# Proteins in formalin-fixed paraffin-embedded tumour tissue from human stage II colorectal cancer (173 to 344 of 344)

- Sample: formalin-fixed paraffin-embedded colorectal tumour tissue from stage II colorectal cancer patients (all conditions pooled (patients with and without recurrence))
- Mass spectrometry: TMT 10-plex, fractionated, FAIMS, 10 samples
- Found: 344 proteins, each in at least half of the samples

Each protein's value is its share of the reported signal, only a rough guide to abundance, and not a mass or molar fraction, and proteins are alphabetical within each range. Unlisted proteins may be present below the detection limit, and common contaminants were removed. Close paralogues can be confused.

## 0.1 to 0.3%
ANXA6; HNRNPU; PPIB; RPL18A; VAMP8.

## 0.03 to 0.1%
ACTN1; ACTN4; AHSG; ALYREF; ANXA3; APOE; ATP1A1/ATP1A3; AZGP1; AZU1; BET1L; BST1; CAP1; CCDC124; CD55; CDC42; CDV3; CEACAM6; CIRBP; COL12A1; COL6A1; CTSB; CTSD.
DBNL; DPEP1; DPYSL2; EIF1AX/EIF1AY; ELANE; FABP1; FABP5; FGG; GC/DMXL2; GPI; GSN; GSTP1; HLA-A/HLA-H; HLA-DRB1; HNRNPA1/HNRNPA1L2; HNRNPA3; HNRNPD; HSP90B1/HSP90B2P; HSPA9; IGHG2; IGHM; IGLC3/IGLC2/IGLC1/….
JPT2; KRT19; LASP1; LGALS3; LTF; MDH1; MRPL41; MVP; MYH11; NME2/NME2P1/NME1; NUCKS1; ORM1; PA2G4; PCBP2/PCBP1/PCBP3; PDAP1; PDIA4; PGRMC1; PLIN3; POSTN; PRR15; PSMB1; PSME1.
PSME2; PYGB; PYM1; RAB11A/RAB11B; RAB14; RAB6A/RAB6D; RALA/RALB; RNASE2; RPL10/RPL10L; RPL10A; RPL13A/RPL13AP3; RPL15; RPL18; RPL19; RPL22L1; RPL27; RPL27A; RPL32; RPL5; RPL6; RPLP0/RPLP0P6; RPS15.
RPS15A; RPS2; RPS21; RPS8; S100A12; SEC22B; SERBP1; SERPINH1; SET/SETSIP; SFN; SFPQ; SLIRP; SNAP23; SOD2; SRP9; SRSF6/SRSF4; SRSF7/SRSF3; SSBP1; ST13P4/ST13/ST13P5; TALDO1; TGFBI; THYN1.
TPD52L2; TPM3; TPP1; TPSB2/TPSAB1/TPSD1; TYMP; UBA1; UBE2N/UBE2NL; UQCRQ; VCP; VTN; YBX1; YBX3; YWHAB/YWHAQ; YWHAE; YWHAH.

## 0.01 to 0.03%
ANXA4; ARF3/ARF1/ARF5; BAX; BGN; CCT4; CCT8; CORO1A; HSP90AA1/HSP90AB3P; HSPB1; HYOU1; IQGAP1; LCP1; LRRC59.
MPO; MRPL11; NACA; PARK7; PEBP1; PGK1/PGK2; PRELP; PRNP; PTBP1/PTBP3; RPS24; SERPINA3; SNRPA1; TKT.
TRIM28; VCAN.

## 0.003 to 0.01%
CAPG; CP; EIF4B; FLNB; FUS; HNRNPC/HNRNPCL4/HNRNPCL1/…; RAB7A; RPL3; RPL7A; RPLP2; RPS13; SPTBN1; TPD52; VAMP5.